# Saccharomyces cerevisiae V-type proton ATPase subunit H (VMA13) [P41807]

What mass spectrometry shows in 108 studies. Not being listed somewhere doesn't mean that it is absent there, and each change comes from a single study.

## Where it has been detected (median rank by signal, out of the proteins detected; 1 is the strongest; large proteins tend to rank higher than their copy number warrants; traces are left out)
* meiotic cells [rank 300 of 2600 (1 study)]
* cultured cells [rank 380 of 2800 (91 studies, middle half 310 to 460)]
* colonies [rank 520 of 2500 (1 study)]

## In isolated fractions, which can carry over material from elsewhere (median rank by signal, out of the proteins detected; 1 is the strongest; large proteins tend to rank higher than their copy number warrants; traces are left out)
* cultured cells, vacuoles [rank 37 of 1600 (4 studies, 27 to 67)]
* cultured cells, insoluble fraction [rank 300 of 3000 (2 studies, 280 to 320)]
* cultured cells, carbonate-washed membranes [rank 310 of 2900 (1 study)]
* cultured cells, soluble fraction [rank 310 of 2200 (4 studies, 240 to 410)]
* cultured cells, ER membranes, Elo3 immunoisolation [rank 310 of 2100 (1 study)]
* cultured cells, ER membranes, Rtn1 immunoisolation [rank 340 of 2300 (1 study)]
* cultured cells, cytosol [rank 370 of 2600 (1 study)]
* cultured cells, vacuolar membrane [rank 370 of 2600 (1 study)]
* cultured cells, crude membranes [rank 530 of 3500 (1 study)]
* cultured cells, 6,000 g pellet [rank 570 of 4000 (1 study)]
* cultured cells, chromatin [rank 590 of 4300 (2 studies, 580 to 600)]
* cultured cells, 12,000 g pellet [rank 660 of 3600 (1 study)]
* cultured cells, nucleus [rank 670 of 3400 (2 studies, 480 to 850)]
* cultured cells, 3,000 g pellet [rank 800 of 3900 (1 study)]
* cultured cells, 1,000 g pellet [rank 800 of 3900 (1 study)]
* cultured cells, ribosomes [rank 560 of 1900 (1 study)]
* cultured cells, 24,000 g pellet [rank 840 of 3400 (1 study)]

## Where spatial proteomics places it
* vacuole [yeast cells]

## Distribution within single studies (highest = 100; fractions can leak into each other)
* fractions of cultured cells: 100 kDa filter retentate 100, 30 kDa filter retentate 31, 50 kDa filter retentate 30
* fractions of cultured cells: cytosol 100, 6,000 g pellet 73, 3,000 g pellet 56, 1,000 g pellet 50, down to 78,000 g pellet 15

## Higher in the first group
* nitrogen limitation (C/N 30) vs carbon limitation, in Saccharomyces cerevisiae chemostat cultures at dilution rate 0.2 per hour: 1.5× (n=2)
* nitrogen limitation (C/N 50) vs carbon limitation, in Saccharomyces cerevisiae chemostat cultures at dilution rate 0.2 per hour: 1.5× (n=2)
* desiccated and rehydrated soluble fraction vs total lysate, in clarified lysate of Saccharomyces cerevisiae BY4742 cells from log-phase culture: 1.7× (n=3)

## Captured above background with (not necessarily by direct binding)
* His-Hsc82 pull-down vs untagged strain pull-down, in cobalt-affinity pull-downs from UV-irradiated Saccharomyces cerevisiae W303 cells: quantified only in His-Hsc82 WT (n=3)
* Myc-tagged N-terminal deletion Stm1 pull-down vs control pull-down, in anti-Myc pull-downs from Saccharomyces cerevisiae cells: 2.3× (n=3)

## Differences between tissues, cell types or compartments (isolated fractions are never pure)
* pellet vs supernatant fraction, unstressed, in high-speed sedimentation fractions of cross-linked lysate of Saccharomyces cerevisiae cells expressing Myc-tagged Tpk3: 2.3× lower (n=3)

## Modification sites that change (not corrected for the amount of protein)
* S61 phosphorylation (P41807): nitrogen starvation vs exponential growth, wild type, in Saccharomyces cerevisiae wild-type cells grown in synthetic dextrose complete medium: 1.6× lower (n=6)